# Putative zinc protease (BT_3803), Bacteroides thetaiotaomicron

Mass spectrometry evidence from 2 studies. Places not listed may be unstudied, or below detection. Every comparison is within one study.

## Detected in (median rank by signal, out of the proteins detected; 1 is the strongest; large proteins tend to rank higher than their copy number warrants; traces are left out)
* cultured cells (Bacteroides thetaiotaomicron with Agathobacter rectalis) — no. 680 of 2000 (1 study)

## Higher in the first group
* BT1221 (G6PDH) deletion vs wild type, in whole cells of Bacteroides thetaiotaomicron VPI-5482: 1.7x (n=6)
* rokA (glucokinase) deletion vs wild type, in whole cells of Bacteroides thetaiotaomicron VPI-5482: 1.9x (n=5)

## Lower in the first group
* ppGpp0 in rokA deletion vs rokA deletion alone, in whole cells of Bacteroides thetaiotaomicron VPI-5482: 1.6x (n=5)